Utp4 – U3 small nucleolar RNA-associated protein 4 homolog in Mus musculus [Q8R2N2]

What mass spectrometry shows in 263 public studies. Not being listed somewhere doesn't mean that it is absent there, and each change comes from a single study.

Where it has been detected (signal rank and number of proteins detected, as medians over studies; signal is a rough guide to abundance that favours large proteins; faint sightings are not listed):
B16-F10 cells; rank 700 of 7400 (1 study)
N9 microglia; rank 720 of 6300 (1 study)
Neuro-2a cells; rank 1000 of 6900 (3 studies, 820 to 2300)
NSC-34 cells; rank 1000 of 6300 (1 study)
activated B cells; rank 1100 of 7800 (2 studies, 930 to 1400)
LLC cells; rank 1000 of 5500 (1 study)
T-cell blasts; rank 890 of 4100 (1 study)
activated CD4+ T cells; rank 970 of 4600 (2 studies, 720 to 1200)
retinal progenitor cells; rank 1000 of 4700 (1 study)
lymph node T cells; rank 1200 of 7000 (1 study)
pluripotent stem cells; rank 1300 of 7000 (1 study)
ML-1 cells; rank 1300 of 7000 (1 study)
kidney medullary cells; rank 1000 of 4200 (1 study)
gastruloids; rank 1200 of 5000 (1 study)
Pfa1 cells; rank 1100 of 4100 (1 study)
CD8+ T cells; rank 1400 of 6600 (13 studies, middle half 1200 to 2200)
embryonic stem cells; rank 1300 of 4900 (24 studies, middle half 920 to 1400)
cytotoxic T cells; rank 1500 of 6600 (5 studies, 1200 to 1800)
Ba/F3 cells; rank 1300 of 4900 (3 studies)
BV-2 cells; rank 1400 of 6100 (4 studies, 1200 to 2500)
IMG microglial cells; rank 1700 of 7700 (2 studies, 1600 to 1700)
primary myoblasts; rank 1300 of 5000 (2 studies, 1300 to 1400)
full-grown oocytes; rank 1300 of 4200 (1 study)
spermatocytes; rank 1600 of 7000 (1 study)
T cells; rank 1600 of 6100 (3 studies, 1100 to 1800)
Y1 cells; rank 1200 of 3400 (1 study)
MH22a cells; rank 1700 of 6300 (1 study)
orthotopic ovarian tumor; rank 640 of 930 (1 study)
spermatogonia; rank 1600 of 5900 (2 studies, 1300 to 1900)
fibroblasts; rank 1700 of 6400 (2 studies, 1600 to 1800)
Hepa 1-6 cells; rank 1900 of 7800 (1 study)
preCFU-E bone marrow progenitors; rank 1500 of 4400 (1 study)
E0771 cells; rank 1700 of 6000 (1 study)
BMA3.1A7 cells; rank 1600 of 5500 (1 study)
MEF cells; rank 1600 of 5100 (1 study)
blood progenitor cells; rank 2100 of 8300 (1 study)
LM3 cells; rank 1700 of 5800 (1 study)
somites; rank 2000 of 7500 (1 study)
hepatoma cells; rank 2200 of 8600 (1 study)
anterior presomitic mesoderm; rank 2100 of 7500 (1 study)
immortalized bone marrow-derived macrophages; rank 1700 of 5100 (3 studies, 680 to 2000)
embryo head; rank 2100 of 7400 (1 study)
hematopoietic progenitor cells; rank 2000 of 6600 (1 study)
colon epithelium (Mus musculus with Citrobacter rodentium); rank 1900 of 6300 (1 study)
fetal liver HSPCs; rank 1500 of 3800 (1 study)
small cell lung cancer cells; rank 1900 of 5700 (1 study)
J774A.1 cells; rank 1900 of 5900 (1 study)
intestinal organoids; rank 1800 of 5300 (2 studies, 1400 to 2300)
naive CD8+ T cells; rank 1700 of 4700 (2 studies, 1400 to 2100)
CD4+ T cells; rank 2100 of 7100 (7 studies, 1400 to 3000)
MutuDC cells; rank 2000 of 6400 (1 study)
muscle stem cells; rank 2100 of 6900 (1 study)
B16 cells; rank 1900 of 5600 (1 study)
colon epithelial cells; rank 2100 of 6800 (3 studies, 1600 to 3500)
activated splenocytes; rank 1900 of 5000 (1 study)
naive CD4+ T cells; rank 1800 of 4500 (1 study)
spinal cord stem cell cultures; rank 1900 of 4900 (1 study)
mIMCD-3 cells; rank 1900 of 5100 (2 studies, 1700 to 2100)
Pfa1 embryonic fibroblasts; rank 1200 of 1900 (1 study)
embryonic fibroblasts; rank 2200 of 6400 (19 studies, middle half 1600 to 2900)
iKras PDAC cells; rank 2000 of 5100 (1 study)
immortalized macrophages; rank 1900 of 4900 (1 study)
lung adenocarcinoma cells; rank 2100 of 5500 (1 study)
B cells; rank 2200 of 6000 (3 studies, 1500 to 3200)
posterior presomitic mesoderm; rank 2400 of 7400 (1 study)
Hoxb8-FL cells; rank 1400 of 2600 (1 study)
embryo; rank 2100 of 5700 (1 study)
CGR8 cells; rank 2200 of 6000 (1 study)
Th17 cells; rank 2000 of 4600 (2 studies, 1700 to 2200)
muscle satellite cells; rank 1500 of 2700 (1 study)
head; rank 2200 of 5800 (1 study)
pancreatic cancer organoids; rank 2100 of 5100 (1 study)
AML cells; rank 2300 of 5600 (1 study)
spleen B cells; rank 2300 of 5900 (2 studies, 2100 to 2600)
Th2 cells; rank 2600 of 7200 (2 studies)
AML12 cells; rank 2000 of 4100 (3 studies, 1900 to 2100)
lung tumor-derived cells; rank 1400 of 2000 (1 study)
activated T cells; rank 1500 of 2300 (1 study)
intestinal epithelial cells; rank 2700 of 7300 (1 study)
blastocyst; rank 2100 of 4200 (3 studies, 1400 to 3400)
marginal zone B cells; rank 2200 of 4900 (1 study)
splenic marginal zone B cells; rank 2300 of 4900 (1 study)
RAW264.7 cells; rank 2400 of 5300 (3 studies, 2300 to 3000)
preMegE bone marrow progenitors; rank 2200 of 4200 (1 study)
tenocytes; rank 2700 of 6200 (1 study)
Hoxb8 progenitor cells; rank 2400 of 4800 (1 study)
thymus; rank 3100 of 7900 (2 studies, 2800 to 3500)
CLU177 cells; rank 2300 of 4100 (1 study)
pre-B cells; rank 2000 of 3100 (1 study)
NIH-3T3 cells; rank 2800 of 5700 (5 studies, 1800 to 3200)
lineage-negative bone marrow cells; rank 2300 of 4000 (1 study)
GT1-7 cells; rank 2400 of 4200 (1 study)
spleen; rank 3400 of 8100 (7 studies, 2300 to 4800)
hepatocytes; rank 3200 of 7100 (2 studies, 2400 to 3900)
testis; rank 3600 of 8900 (2 studies, 2700 to 4500)
bone marrow-derived macrophages; rank 3400 of 7100 (4 studies, 1800 to 4400)
cancer-associated fibroblasts; rank 3000 of 5500 (1 study)
microglia; rank 3500 of 7200 (4 studies, 960 to 6000)
cortical astrocytes; rank 3400 of 6500 (1 study)
bEnd.3 cells; rank 3100 of 5600 (1 study)
gastric epithelial cells; rank 2800 of 4400 (1 study)
round spermatids; rank 3500 of 7000 (1 study)
pancreatic epithelial cells; rank 3100 of 5400 (1 study)
lung fibroblasts; rank 3600 of 7100 (1 study)
colon (Mus musculus with Citrobacter rodentium); rank 3000 of 4700 (1 study)
morula; rank 2800 of 4300 (2 studies, 2300 to 3400)
blood myeloid cells; rank 3400 of 6000 (1 study)
cardiac outflow tract; rank 3500 of 6200 (1 study)
pancreatic cancer cells; rank 3700 of 7100 (1 study)
preosteoclasts; rank 3300 of 5600 (1 study)
mini-oocytes; rank 3500 of 6000 (1 study)
small intestine epithelium; rank 3100 of 4900 (1 study)
forebrain excitatory neurons; rank 3100 of 4700 (1 study)
pericytes; rank 3200 of 5000 (1 study)
neural stem cells; rank 3700 of 6500 (2 studies, 2200 to 5200)
neocortex; rank 3300 of 5100 (1 study)
liver sinusoidal endothelial cells; rank 3800 of 6500 (1 study)
spinal cord macrophages; rank 4300 of 8400 (1 study)
liver; rank 4000 of 7000 (15 studies, middle half 3400 to 4900)
cortical neurons; rank 3700 of 5500 (3 studies, 3200 to 5200)
kidney; rank 4600 of 8200 (3 studies, 4400 to 6400)
colon; rank 4800 of 8800 (3 studies, 2600 to 5000)
pancreas; rank 4400 of 7400 (2 studies, 3900 to 4900)
ovary; rank 4300 of 6900 (2 studies, 4000 to 4600)
γδT17 cells; rank 4100 of 6100 (1 study)
bone marrow inflammatory monocytes; rank 4400 of 6700 (1 study)
glomeruli; rank 5400 of 9700 (1 study)
kidney glomerulus; rank 5200 of 8800 (1 study)
primary neurons; rank 5300 of 9200 (1 study)
striatum; rank 5300 of 8800 (1 study)
lung; rank 5500 of 9100 (2 studies, 5200 to 5700)
podocytes; rank 4900 of 7400 (1 study)
MIN6 cells; rank 5300 of 8300 (1 study)
brain; rank 5500 of 8900 (2 studies, 4800 to 6300)
visceral adipose tissue; rank 5600 of 8700 (1 study)
subcutaneous adipose tissue; rank 5600 of 8700 (1 study)
brown adipose tissue; rank 5500 of 7900 (1 study)
thalamus; rank 6200 of 8800 (1 study)

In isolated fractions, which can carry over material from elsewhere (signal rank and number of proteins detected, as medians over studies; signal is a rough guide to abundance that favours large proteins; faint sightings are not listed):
pluripotent stem cells, chromatin; rank 270 of 5600 (1 study)
embryonic stem cells, mitotic chromosomes; rank 300 of 3100 (1 study)
T-cell blasts, exosomes; rank 350 of 3100 (1 study)
embryonic stem cells, nucleus; rank 450 of 4900 (2 studies, 350 to 560)
leptotene/zygotene spermatocytes, chromatin; rank 340 of 1700 (1 study)
embryonic stem cells, chromatin; rank 560 of 3500 (5 studies, 63 to 650)
embryonic stem cells, nuclear extract; rank 810 of 3800 (1 study)
T-cell blasts, T-cell immunological synaptosomes; rank 780 of 3300 (1 study)
epiblast stem cells, chromatin; rank 980 of 4000 (1 study)
early differentiated embryonic stem cells, chromatin; rank 1000 of 4200 (1 study)
mesothelial cells, membranes; rank 1400 of 6000 (1 study)
stem cells, chromatin; rank 1400 of 4600 (1 study)

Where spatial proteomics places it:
nucleus; liver, RAW264.7 cells
nucleus, non-chromatin; E14TG2a cells

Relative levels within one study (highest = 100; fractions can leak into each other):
BV-2 cells 100, microglia 43, cultured microglia 11
fractions of neural stem cells: nucleus 100, whole 16, cytosol 14
fractions of 4T1 cells: small extracellular vesicles 100, 2800 g pellet 45, large extracellular vesicles 44, blebbisomes 40

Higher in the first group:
mouse oocytes and preimplantation embryos | 8-cell embryo vs 4-cell embryo | 2.4× (n=3)
primary B cells from mouse lymph nodes, activated in culture | LPS + IL-4 stimulation vs naive | 5.1× (n=3)
primary B cells from mouse lymph nodes | activated vs naive | 3.1× (n=3)
CD19+ B cells sorted from lymph nodes of adult C57BL/6 mice | LPS and IL-4 (24 h) vs naive | 2.7× (n=3)
splenic CD23+ B cells from mice, purified and stimulated in vitro | TLR9 ligand added vs none, in wild-type B cells stimulated with anti-IgM and anti-CD40 | 1.4× (n=4)
B cells purified from lymph nodes of adult C57BL/6 mice | anti-CD40 + IL-4 (40 h) vs naive | 2.4× (n=3)
B cells purified from lymph nodes of adult C57BL/6 mice | anti-IgM (40 h) vs naive | 2.1× (n=3)
B cells purified from lymph nodes of adult C57BL/6 mice | anti-IgM + anti-CD40 (40 h) vs naive | 3.3× (n=3)
B cells purified from lymph nodes of adult C57BL/6 mice | anti-IgM + anti-CD40 + IL-4 (40 h) vs naive | 2.9× (n=3)
B cells purified from lymph nodes of adult C57BL/6 mice | anti-IgM + IL-4 (40 h) vs naive | 2.2× (n=3)
blastocysts from C57BL/6J female x PWK/PhJ male mice, cultured in vitro from 8-cell embryos vs full-grown oocytes of C57BL/6J female mice | blastocyst vs full-grown oocyte | quantified only in Blastocyst (n=2)
sorted CD45-intermediate B220-intermediate IgM-negative pro- and pre-B cell precursors from bone marrow of mice | leukemia with heterozygous mutant IL7R vs control pro/pre-B cells | 3.1× (n=3)
sorted CD45-intermediate B220-intermediate IgM-negative pro- and pre-B cell precursors from bone marrow of mice | leukemia with homozygous mutant IL7R vs control pro/pre-B cells | 3.5× (n=3)
primary CD4+ T cells from mice transduced with an empty vector | CD3/CD28 activation for 24 h vs non-stimulated, empty vector | 1.6× (n=4)
primary CD4+ T cells from mice transduced with an empty vector | CD3/CD28 activation for 48 h vs non-stimulated, empty vector | 1.7× (n=4)
CD8+ T cells from wild-type mice | CD3/CD28 stimulation for 48 h vs not stimulated, Foxk1 knockout | 2.1× (n=4)
EpCAM+ colonic epithelial cells sorted from distal colon of C57BL/6 mice | wild-type C. rodentium-attached cells (6 dpi) vs uninfected | 1.6× (n=3)
EpCAM+ colonic epithelial cells sorted from distal colon of C57BL/6 mice | CRM12 C. rodentium-attached cells (6 dpi) vs uninfected | 1.8× (n=3)
mouse embryonic fibroblasts and early iPSC colonies during reprogramming with Yamanaka factors | CYLD-deficient vs wild-type, day 4 of reprogramming | 1.9× (n=3)
mouse embryonic fibroblasts and early iPSC colonies during reprogramming with Yamanaka factors | day 3 vs day 0 of reprogramming, CYLD-deficient | 1.7× (n=3)
RNA-crosslinked protein interface fraction (OOPS) of mouse iKras pancreatic ductal adenocarcinoma cells | Kras G12D induction (doxycycline 24 h) vs uninduced | 1.9× (n=6)
immortalized mouse macrophages (wild type) | LPS (24 h) vs untreated | 1.5× (n=3)
intestinal epithelial cells isolated from the colon of mice | wild-type Citrobacter rodentium infection vs uninfected | 1.8× (n=2)
kidney of male mice | ischemia-reperfusion injury vs sham, both on control diet | 1.9× (n=3)
liver of mice | liver-specific Lonp1 knockout vs wild type | 2.2× (n=3)
mouse MBEC4 brain microvascular endothelial cells | low arginine vs normal arginine medium, both with DMSO | 1.9× (n=3)
mouse MBEC4 brain microvascular endothelial cells | low arginine vs normal arginine medium, both with GCN2iB | 2× (n=3)
mouse embryonic fibroblast (MEF) cells | osmotic stress (sucrose 450 mosm/L, 24 h) vs control medium, both mock transfected | 1.7× (n=5)
mouse embryonic fibroblast (MEF) cells | osmotic stress (sucrose 450 mosm/L, 24 h) vs control medium, both Bpgm knockdown | 1.6× (n=5)
naive CD4+ T cells purified from spleens of mice | 24 h activation with anti-CD3/CD28 vs resting, young mice | 3.9× (n=3)
cultured NG2-positive pericytes from mouse skin | siRNA knockdown vs negative control siRNA | 1.6× (n=3)

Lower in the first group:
splenic follicular B cells from mice, sorted and activated in culture with anti-IgM and IL-4 for 24 h | Myc knockout vs control | 1.5× (n=3)
primary B cells from mouse lymph nodes, activated in culture | rapamycin vs no rapamycin, both with anti-IgM + anti-CD40 + IL-4 | 1.5× (n=3)
cultured Kras-driven mouse cancer cells (PMXS vector control line) | 24 h starvation vs untreated | 1.4× (n=3)
EpCAM+ colonic epithelial cells sorted from distal colon of C57BL/6 mice | C. rodentium-attached vs non-attached cells, wild-type infection at 6 dpi | 2× (n=3)
EpCAM+ colonic epithelial cells sorted from distal colon of C57BL/6 mice | C. rodentium-attached vs non-attached cells, CRM12 infection at 6 dpi | 1.4× (n=3)
chromatin purified by SPACE from 46C mouse embryonic stem cells | 2i + LIF medium vs serum + LIF medium | 1.5× (n=2)
mouse EPP2 pancreatic cancer cells with doxycycline-induced Cas9 | 50 nM rapamycin (40 h) vs DMSO in Elp3 knockout cells | 1.6× (n=5)
neutrophils differentiated from mouse Hoxb8 cells for 4 days vs mouse Hoxb8 cell-derived progenitors, before differentiation | day 4 neutrophils vs day 0 progenitors, control cells | quantified only in d0 control (n=3)
mini-gut organoids grown from mouse Lgr5+ intestinal stem cells in Matrigel | differentiated enterocyte-like state (Wnt inhibition with IWP-2) vs crypt-like state (Wnt stimulation with CHIR99021) | 2.8× (n=3)
mini-gut organoids grown in Matrigel from mouse Lgr5+ intestinal stem cells | differentiated (Wnt inhibition, IWP-2) vs crypt-like (Wnt stimulation, CHIR99021) | 2.8× (n=3)
macrophages differentiated in culture from mouse Hoxb8 progenitors with M-CSF | poly(I:C) (10 µg/ml, 24 h) vs untrained | 1.8× (n=4)
mouse MH22a hepatoma cells | tirapazamine-resistant subline (kept in 5 µM tirapazamine) vs parental line | 1.4× (n=3)
oocytes isolated from mouse ovaries | postnatal day 5 vs day 2 | 1.7× (n=6)
primary myoblasts isolated from mouse gastrocnemius muscle and expanded in culture | ERK inhibitor (24 h) vs DMSO | 2.5× (n=3)

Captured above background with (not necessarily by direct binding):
mitotic lysate pellet of metaphase-arrested mouse E14Tg2a embryonic stem cells | flow-sorted mitotic chromosomes vs mitotic lysate pellet | 5.6× (n=3)
phagosome lumen proximity-labeling pull-downs from immortalized mouse bone marrow-derived macrophages | HRP-coated E. coli phagosome labeling vs unlabeled E. coli control | quantified only in HRP E. coli (n=3)
anti-FLAG pull-downs from nuclear extracts of mouse P19 cells expressing Trnp1 | FLAG-Trnp1 pull-down vs untagged Trnp1 control | 2.4× (n=3)
streptavidin pull-downs of nuclear fractions from mouse squamous cell carcinoma cells expressing FAK | Hic-5-BirA* pull-down vs BirA* empty vector pull-down | quantified only in Hic-5-BirA* (n=3)

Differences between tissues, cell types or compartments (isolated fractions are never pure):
Mus musculus | brain capillary fraction vs whole brain lysate | 2.3× higher (n=4)
Mus musculus liver | pericentric heterochromatin vs whole nuclei, liver | 17× higher (n=3)
mouse neural stem cells | nucleus vs whole cell input | 6.2× higher (n=4)
mouse neural stem cells | nucleus vs cytosol | 7× higher (n=4)
Mus musculus | preCFU-E vs preMegE, both wild type | 2× higher (n=3)
Mus musculus T-cell blasts | exosomes vs parental cell lysate | 8.3× higher (n=3)
Mus musculus T-cell blasts | TIS vs parental cell lysate | 4.5× higher (n=3)